# LOC100778196 – Ig-like domain-containing protein in Glycine max

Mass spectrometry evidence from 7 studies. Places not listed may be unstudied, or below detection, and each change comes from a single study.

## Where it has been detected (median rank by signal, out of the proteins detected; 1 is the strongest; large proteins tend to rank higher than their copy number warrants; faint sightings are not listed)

* root | no. 100 of 5500 (1 study)
* tofu | no. 260 of 1300 (1 study)
* miso (microbial community with Glycine max) | no. 310 of 1200 (1 study)
* leaf | no. 850 of 4500 (2 studies, 450 to 1300)
* alternative protein food | no. 860 of 4300 (1 study)
* radicle | no. 760 of 3100 (1 study)
* tempeh (microbial community with Glycine max) | no. 580 of 1100 (1 study)
* seed | no. 1500 of 3500 (1 study)